== Protein content of 6-day-old wild-type Arabidopsis thaliana Col-0 seedlings [1-255 of 3065] ==

Whole Arabidopsis thaliana Col-0 seedlings were harvested 6 days after sowing on Murashige and Skoog agar with 2% sucrose, without any drug. They were lysed in SDS and analysed by label-free shotgun proteomics. These seedlings serve as the untreated wild-type reference in a study of how plastid translation inhibition and loss of retrograde signalling reshape the seedling proteome.

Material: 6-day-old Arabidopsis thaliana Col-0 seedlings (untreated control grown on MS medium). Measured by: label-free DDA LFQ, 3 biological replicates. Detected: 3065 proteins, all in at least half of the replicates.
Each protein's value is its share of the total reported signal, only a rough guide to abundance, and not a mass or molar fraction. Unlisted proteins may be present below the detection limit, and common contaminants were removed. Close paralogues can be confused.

rbcL (Ribulose bisphosphate carboxylase large chain): 5.5%; RBCS-1A (Ribulose bisphosphate carboxylase small subunit 1A, chloroplastic): 1.8%; RCA (Ribulose bisphosphate carboxylase/oxygenase activase, chloroplastic): 1.3%; atpB (ATP synthase subunit beta, chloroplastic): 1.3%; RBCS-3B/RBCS-2B (Ribulose bisphosphate carboxylase small subunit 3B, chloroplastic): 1.2%; MS1 (5-methyltetrahydropteroyltriglutamate--homocysteine methyltransferase 1): 1.1%; A2/A4/A3/… (Elongation factor 1-alpha 2): 1%; GAPC1 (Glyceraldehyde-3-phosphate dehydrogenase GAPC1, cytosolic): 0.99%; atpA (ATP synthase subunit alpha, chloroplastic): 0.92%; TKL-1 (Transketolase-1, chloroplastic): 0.87%; PGK1 (Phosphoglycerate kinase 1, chloroplastic): 0.85%; BCA2 (Beta carbonic anhydrase 2, chloroplastic): 0.73%; CPN60B1 (Chaperonin 60 subunit beta 1, chloroplastic): 0.73%; LHCB5 (Chlorophyll a-b binding protein CP26, chloroplastic): 0.72%; BGLU23 (Beta-glucosidase 23): 0.72%; PSBO1 (Oxygen-evolving enhancer protein 1-1, chloroplastic): 0.71%; CPN60A1 (Chaperonin 60 subunit alpha 1, chloroplastic): 0.67%; psbC (Photosystem II CP43 reaction center protein): 0.67%; GAPB (Glyceraldehyde-3-phosphate dehydrogenase GAPB, chloroplastic): 0.66%; LHB1B1 (Chlorophyll a-b binding protein, chloroplastic): 0.62%; psbB (Photosystem II CP47 reaction center protein): 0.58%; FBA2 (Fructose-bisphosphate aldolase 2, chloroplastic): 0.57%; SAHH1 (Adenosylhomocysteinase 1): 0.56%; LOS1 (Elongation factor 2): 0.55%; FBA8 (Fructose-bisphosphate aldolase 8, cytosolic): 0.51%; GAPA1 (Glyceraldehyde-3-phosphate dehydrogenase GAPA1, chloroplastic): 0.48%; PSBQ1 (Oxygen-evolving enhancer protein 3-1, chloroplastic): 0.48%.
CLPC1 (Chaperone protein ClpC1, chloroplastic): 0.47%; ENO2 (Bifunctional enolase 2/transcriptional activator): 0.46%; HSP70-1 (Heat shock 70 kDa protein 1): 0.45%; GLU1 (Ferredoxin-dependent glutamate synthase 1, chloroplastic/mitochondrial): 0.44%; AXX17_At5g55200 (HSP90.2): 0.43%; TUFA (Elongation factor Tu, chloroplastic): 0.42%; GLN2 (Glutamine synthetase, chloroplastic/mitochondrial): 0.42%; psbA (Photosystem II protein D1): 0.41%; HSP70-6 (Heat shock 70 kDa protein 6, chloroplastic): 0.39%; AAC1 (ADP,ATP carrier protein 1, mitochondrial): 0.39%; psaA (Photosystem I P700 chlorophyll a apoprotein A1): 0.38%; psaB (Photosystem I P700 chlorophyll a apoprotein A2): 0.37%; psaD1/PSAD2 (Photosystem I reaction center subunit II-1, chloroplastic): 0.37%; psbE (Cytochrome b559 subunit alpha): 0.35%; AXX17_At1g16590 (Chlorophyll a-b binding protein, chloroplastic): 0.35%; At5g08690/At5g08670/At5g08680 (ATP synthase subunit beta-2, mitochondrial): 0.34%; BCA1 (Beta carbonic anhydrase 1, chloroplastic): 0.34%; METK4 (S-adenosylmethionine synthase 4): 0.34%; PSBP1 (Oxygen-evolving enhancer protein 2-1, chloroplastic): 0.32%; LHCB4.2 (Chlorophyll a-b binding protein CP29.2, chloroplastic): 0.3%; GLO2 (Glycolate oxidase 2): 0.29%; SHM1 (Serine hydroxymethyltransferase 1, mitochondrial): 0.29%; LHCA4 (Chlorophyll a-b binding protein 4, chloroplastic): 0.29%; CTIMC (Triosephosphate isomerase, cytosolic): 0.28%; VHA-A (V-type proton ATPase catalytic subunit A): 0.28%; MDH1 (Malate dehydrogenase 1, cytoplasmic): 0.28%; petA (Cytochrome f): 0.28%.
PSAF (Photosystem I reaction center subunit III, chloroplastic): 0.27%; LHCB4.1 (Chlorophyll a-b binding protein CP29.1, chloroplastic): 0.26%; GLL23 (Inactive GDSL esterase/lipase-like protein 23): 0.25%; CICDH (Cytosolic isocitrate dehydrogenase [NADP]): 0.25%; GGAT1 (Glutamate--glyoxylate aminotransferase 1): 0.25%; PBP1 (PYK10-binding protein 1): 0.25%; ARP1 (Large ribosomal subunit protein uL3z): 0.25%; CAT3 (Catalase-3): 0.24%; At3g58610 (Ketol-acid reductoisomerase, chloroplastic): 0.23%; TUBA6 (Tubulin alpha-6 chain): 0.23%; TIF4A-2 (Eukaryotic initiation factor 4A-2): 0.23%; ATPC1 (ATP synthase gamma chain 1, chloroplastic): 0.23%; At3g55800 (Sedoheptulose-1,7-bisphosphatase, chloroplastic): 0.23%; PSBS (Photosystem II 22 kDa protein, chloroplastic): 0.23%; CPN20 (20 kDa chaperonin, chloroplastic): 0.23%; HSP90-5 (Heat shock protein 90-5, chloroplastic): 0.22%; RPL4A (Large ribosomal subunit protein uL4z): 0.22%; RPS3C (Small ribosomal subunit protein uS3x): 0.22%; NAI2 (TSA1-like protein): 0.22%; RPS4A/RPS4B (Small ribosomal subunit protein eS4z): 0.22%; PETs (Polyprotein of EF-Ts, chloroplastic): 0.21%; PSAE1 (Photosystem I reaction center subunit IV A, chloroplastic): 0.21%; RPL12C/RPL12A (Large ribosomal subunit protein bL12cx): 0.21%; MDAR5 (Monodehydroascorbate reductase, chloroplastic/mitochondrial): 0.21%; PGK3 (Phosphoglycerate kinase 3, cytosolic): 0.2%; GLT1 (Glutamate synthase 1 [NADH], chloroplastic): 0.2%; NSP1 (Thiohydroximate-O-sulfate sulfur/sulfate-lyase (nitrile-forming) NSP1): 0.2%.
TUBB3/TUBB2 (Tubulin beta-3 chain): 0.2%; BIP2 (Heat shock 70 kDa protein BIP2): 0.2%; LHCA3 (Photosystem I chlorophyll a/b-binding protein 3-1, chloroplastic): 0.2%; APX1 (L-ascorbate peroxidase 1, cytosolic): 0.2%; CSP41B (Chloroplast stem-loop binding protein of 41 kDa b, chloroplastic): 0.2%; RPL18C (Large ribosomal subunit protein eL18x): 0.2%; PSAL (Photosystem I reaction center subunit XI, chloroplastic): 0.2%; CRC (12S seed storage protein CRC): 0.2%; PSBQ2 (Oxygen-evolving enhancer protein 3-2, chloroplastic): 0.2%; JAL34 (Jacalin-related lectin 34): 0.19%; NIR1 (Ferredoxin--nitrite reductase, chloroplastic): 0.19%; ATPD (ATP synthase subunit delta, chloroplastic): 0.18%; RPL7B (Large ribosomal subunit protein uL30y): 0.18%; ACT7 (Actin-7): 0.18%; LHCB2.1/LHCB2.2/LHCB2.4 (Chlorophyll a-b binding protein 2.1, chloroplastic): 0.18%; GSTU19 (Glutathione S-transferase U19): 0.18%; At1g32060 (Phosphoribulokinase, chloroplastic): 0.18%; CPN60 (Chaperonin CPN60, mitochondrial): 0.18%; AHA1 (ATPase 1, plasma membrane-type): 0.18%; At4g23670 (AT4G23670 protein): 0.17%; BAS1 (2-Cys peroxiredoxin BAS1, chloroplastic): 0.17%; LFNR1 (Ferredoxin--NADP reductase, leaf isozyme 1, chloroplastic): 0.17%; LHCA1 (Chlorophyll a-b binding protein 6, chloroplastic): 0.17%; CYP18-4 (Peptidyl-prolyl cis-trans isomerase CYP18-4): 0.17%; FBA1 (Fructose-bisphosphate aldolase 1, chloroplastic): 0.17%; ADK1 (Adenosine kinase 1): 0.17%; RPL28A (Large ribosomal subunit protein eL28z): 0.17%.
CHC2 (Clathrin heavy chain 2): 0.17%; RPS8A (Small ribosomal subunit protein eS8z): 0.17%; At1g07660 (Histone H4): 0.16%; RPSaA (Small ribosomal subunit protein uS2z): 0.16%; petB (Cytochrome b6): 0.16%; CHLI1 (Magnesium-chelatase subunit ChlI-1, chloroplastic): 0.16%; CYP20-3 (Peptidyl-prolyl cis-trans isomerase CYP20-3, chloroplastic): 0.16%; At1g57720 (Probable elongation factor 1-gamma 2): 0.16%; GLO1 (Glycolate oxidase 1): 0.16%; RPL15A/RPL15B (Large ribosomal subunit protein eL15z): 0.16%; RPP0B/RPP0A (Large ribosomal subunit protein uL10y): 0.16%; LTP1 (Non-specific lipid-transfer protein 1): 0.15%; atpF (ATP synthase subunit b, chloroplastic): 0.15%; RPL6C/RPL6B (Large ribosomal subunit protein eL6x): 0.15%; RPL11A/RPL11B (Large ribosomal subunit protein uL5z): 0.15%; RPS27AC/RPS27AB/RPS27AA (Ubiquitin-ribosomal protein eS31x fusion protein): 0.15%; At1g53240 (Malate dehydrogenase 1, mitochondrial): 0.15%; RPL12B (Large ribosomal subunit protein uL11y): 0.15%; CPEFG (Elongation factor G, chloroplastic): 0.15%; HEMC (Porphobilinogen deaminase, chloroplastic): 0.15%; RPL23AB/RPL23AA (Large ribosomal subunit protein uL23y): 0.15%; RPL13B (Large ribosomal subunit protein eL13z): 0.15%; VHA-B1/VHA-B3 (V-type proton ATPase subunit B1): 0.15%; RPS16C (Small ribosomal subunit protein uS9x): 0.15%; ACO3 (Aconitate hydratase 3, mitochondrial): 0.14%; PER32 (Peroxidase 32): 0.14%; RPL7AA (Large ribosomal subunit protein eL8z): 0.14%.
RPS9B (Small ribosomal subunit protein uS4z): 0.14%; GSA2 (Glutamate-1-semialdehyde 2,1-aminomutase 2, chloroplastic): 0.14%; PTAC16 (Protein PLASTID TRANSCRIPTIONALLY ACTIVE 16, chloroplastic): 0.14%; RPL9B (Large ribosomal subunit protein uL6z/uL6y): 0.14%; RACK1A (Small ribosomal subunit protein RACK1z): 0.14%; METK3 (S-adenosylmethionine synthase 3): 0.14%; GRF2 (14-3-3-like protein GF14 omega): 0.14%; CP31A (31 kDa ribonucleoprotein, chloroplastic): 0.14%; UGP2 (UTP--glucose-1-phosphate uridylyltransferase 2): 0.14%; SHM4 (Serine hydroxymethyltransferase 4): 0.14%; NDK1 (Nucleoside diphosphate kinase 1): 0.14%; PDE334 (AT4g32260/F10M6_100): 0.14%; At1g09310 (T31J12.3 protein): 0.13%; RPS2C (Small ribosomal subunit protein uS5x): 0.13%; GDCST (Aminomethyltransferase, mitochondrial): 0.13%; AXX17_At2g07110 (Bifunctional inhibitor/plant lipid transfer protein/seed storage helical domain-containing protein): 0.13%; CHLP (Geranylgeranyl diphosphate reductase, chloroplastic): 0.13%; PPC2 (Phosphoenolpyruvate carboxylase 2): 0.13%; rps3 (Small ribosomal subunit protein uS3c): 0.13%; RPS14B (Small ribosomal subunit protein uS11y): 0.13%; PORB (Protochlorophyllide reductase B, chloroplastic): 0.13%; CAT2 (Catalase-2): 0.13%; RPS3AB (Small ribosomal subunit protein eS1y): 0.13%; LHCB3 (Chlorophyll a-b binding protein 3, chloroplastic): 0.13%; AVP1 (Pyrophosphate-energized vacuolar membrane proton pump 1): 0.13%; PCAP1 (Plasma membrane-associated cation-binding protein 1): 0.13%; RBCS-1B (Ribulose bisphosphate carboxylase small subunit 1B, chloroplastic): 0.12%.
HPR (Glycerate dehydrogenase HPR, peroxisomal): 0.12%; RPL5A (Large ribosomal subunit protein uL18z): 0.12%; GRF10 (14-3-3-like protein GF14 epsilon): 0.12%; RPS6B (Small ribosomal subunit protein eS6y): 0.12%; RGP1 (UDP-arabinopyranose mutase 1): 0.12%; MTHFR1 (Methylenetetrahydrofolate reductase (NADH) 1): 0.12%; FTSH2 (ATP-dependent zinc metalloprotease FTSH 2, chloroplastic): 0.12%; PIP1-2 (Aquaporin PIP1-2): 0.12%; RPS18A (Small ribosomal subunit protein uS13z/uS13y/uS13x): 0.12%; TIM (Triosephosphate isomerase, chloroplastic): 0.12%; GSTF10 (Glutathione S-transferase F10): 0.12%; PGD3 (6-phosphogluconate dehydrogenase, decarboxylating 3, chloroplastic): 0.12%; RPL3A (Large ribosomal subunit protein uL3c): 0.12%; GSTF2/GSTF3 (Glutathione S-transferase F2): 0.12%; FTSH5 (ATP-dependent zinc metalloprotease FTSH 5, chloroplastic): 0.12%; At1g30230 (Elongation factor 1-delta 1): 0.12%; TIC110 (Protein TIC110, chloroplastic): 0.12%; PRXIIE (Peroxiredoxin-2E, chloroplastic): 0.12%; RAN1/RAN3/RAN2 (GTP-binding nuclear protein Ran-1): 0.11%; GSTF9 (Glutathione S-transferase F9): 0.11%; MDAR1 (Monodehydroascorbate reductase 1, peroxisomal): 0.11%; SHD (Endoplasmin homolog): 0.11%; PED1 (3-ketoacyl-CoA thiolase 2, peroxisomal): 0.11%; SIR (Assimilatory sulfite reductase (ferredoxin), chloroplastic): 0.11%; CDC48A (Cell division control protein 48 homolog A): 0.11%; ASP2 (Aspartate aminotransferase, cytoplasmic isozyme 1): 0.11%; RPL5 (Large ribosomal subunit protein uL5c): 0.11%.
RPL27AB/RPL27AC (Large ribosomal subunit protein uL15y): 0.11%; PSAN (Photosystem I reaction center subunit N, chloroplastic): 0.11%; MPT3 (Mitochondrial phosphate carrier protein 3, mitochondrial): 0.11%; VHA-E1 (V-type proton ATPase subunit E1): 0.11%; TCTP1 (Translationally-controlled tumor protein 1): 0.11%; ASP5 (Aspartate aminotransferase, chloroplastic): 0.11%; RPL23A (Large ribosomal subunit protein uL14x/uL14z/uL14y): 0.11%; NIT1 (Nitrilase 1): 0.11%; LPD1 (Dihydrolipoyl dehydrogenase 1, mitochondrial): 0.1%; LFNR2 (Ferredoxin--NADP reductase, leaf isozyme 2, chloroplastic): 0.1%; RPS5A (Small ribosomal subunit protein uS7z): 0.1%; GRF1 (14-3-3-like protein GF14 chi): 0.1%; TSN2 (Ribonuclease TUDOR 2): 0.1%; GLDP1 (Glycine dehydrogenase (decarboxylating) 1, mitochondrial): 0.1%; FSD1 (Superoxide dismutase [Fe] 1, chloroplastic): 0.1%; ANN1 (Annexin D1): 0.1%; GSTU20 (Glutathione S-transferase U20): 0.1%; RPL15 (Large ribosomal subunit protein uL15c): 0.1%; JAL11 (Jacalin-related lectin 11): 0.1%; PREP1 (Presequence protease 1, chloroplastic/mitochondrial): 0.1%; AAE3 (Oxalate--CoA ligase): 0.1%; VDAC1 (Mitochondrial outer membrane protein porin 1): 0.1%; psbH (Photosystem II reaction center protein H): 0.099%; CRA1 (12S seed storage protein CRA1): 0.099%; At3g47520 (Malate dehydrogenase, chloroplastic): 0.099%; TIG (Trigger factor-like protein TIG, Chloroplastic): 0.098%; RPP2B (Large ribosomal subunit protein P2y): 0.096%.
GAPA2 (Glyceraldehyde-3-phosphate dehydrogenase GAPA2, chloroplastic): 0.096%; petC (Cytochrome b6-f complex iron-sulfur subunit, chloroplastic): 0.095%; OASA1 (Cysteine synthase 1): 0.094%; CP29B (RNA-binding protein CP29B, chloroplastic): 0.094%; At1g07790 (Histone H2B.1): 0.094%; CFBP1 (Fructose-1,6-bisphosphatase 1, chloroplastic): 0.094%; PDIL1-1 (Protein disulfide isomerase-like 1-1): 0.093%; RPS15AA (Small ribosomal subunit protein uS8z/uS8w): 0.093%; RPS13B (Small ribosomal subunit protein uS15y): 0.093%; RPL14B (Large ribosomal subunit protein eL14y): 0.092%; psbD (Photosystem II D2 protein): 0.089%; RPL35A (Large ribosomal subunit protein uL29z): 0.089%; AAC2 (ADP,ATP carrier protein 2, mitochondrial): 0.089%; CURT1A (Protein CURVATURE THYLAKOID 1A, chloroplastic): 0.089%; atpE (ATP synthase epsilon chain, chloroplastic): 0.088%; PGM1 (2,3-bisphosphoglycerate-independent phosphoglycerate mutase 1): 0.087%; RPL22C (Large ribosomal subunit protein eL22y): 0.087%; CYSC1 (Bifunctional L-3-cyanoalanine synthase/cysteine synthase C1, mitochondrial): 0.087%; RPS20A (Small ribosomal subunit protein uS10z/uS10x): 0.086%; PRXQ (Peroxiredoxin Q, chloroplastic): 0.086%; PGDH1 (D-3-phosphoglycerate dehydrogenase 1, chloroplastic): 0.086%; AGT1 (Serine--glyoxylate aminotransferase): 0.085%; TGG1 (Myrosinase 1): 0.085%; RPS26B (Small ribosomal subunit protein eS26z): 0.085%; PIP2-1 (Aquaporin PIP2-1): 0.085%; ASP1 (Aspartate aminotransferase, mitochondrial): 0.085%; RPS1 (Small ribosomal subunit protein bS1c): 0.085%.
ACT2/ACT8 (Actin-2): 0.084%; ARF2-A (ADP-ribosylation factor 2-A): 0.084%; RPS12A (Small ribosomal subunit protein eS12z): 0.084%; TRX3 (Thioredoxin H3): 0.083%; DGR2 (Protein DUF642 L-GALACTONO-1,4-LACTONE-RESPONSIVE GENE 2): 0.083%; OASB (Cysteine synthase, chloroplastic/chromoplastic): 0.082%; At1g23190 (Probable phosphoglucomutase, cytoplasmic 1): 0.081%; FBA6 (Fructose-bisphosphate aldolase 6, cytosolic): 0.081%; PMDH2 (Malate dehydrogenase 2, peroxisomal): 0.08%; CAM5/CAM6/CAM7/… (Calmodulin-5): 0.08%; HCF136 (Photosystem II stability/assembly factor HCF136, chloroplastic): 0.08%; RPL8C (Large ribosomal subunit protein uL2x): 0.08%.

Rubisco large and small subunits, Rubisco activase, chloroplast ATP synthase and Calvin–Benson cycle enzymes lead the list, as expected for green seedlings. Photosystem I and II core and antenna proteins are also prominent. Among cytosolic proteins, elongation factor 1-alpha, methionine synthase and the ER-body beta-glucosidase BGLU23 (PYK10), which is abundant in young Arabidopsis seedlings, rank high.